## PDIA3 Protein disulfide-isomerase, Felis catus [M3W668]

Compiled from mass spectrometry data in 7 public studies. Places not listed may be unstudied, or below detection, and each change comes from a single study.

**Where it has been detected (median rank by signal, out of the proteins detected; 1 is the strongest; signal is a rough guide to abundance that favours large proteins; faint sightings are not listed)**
- oocytes  no. 34 of 3200 (1 study)
- renal cortex  no. 56 of 2600 (1 study)
- renal medulla  no. 68 of 2400 (1 study)
- brain  no. 150 of 1300 (1 study)
- adipose tissue  no. 140 of 350 (1 study)
- connective tissue  no. 390 of 1800 (1 study)
- heart  no. 220 of 530 (1 study)
- blood serum  no. 780 of 1600 (1 study)
- skeletal muscle  no. 1200 of 2100 (1 study)

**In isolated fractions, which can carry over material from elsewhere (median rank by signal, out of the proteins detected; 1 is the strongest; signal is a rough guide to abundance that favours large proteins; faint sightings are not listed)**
- kidney, amyloid fibril extract  no. 63 of 390 (1 study)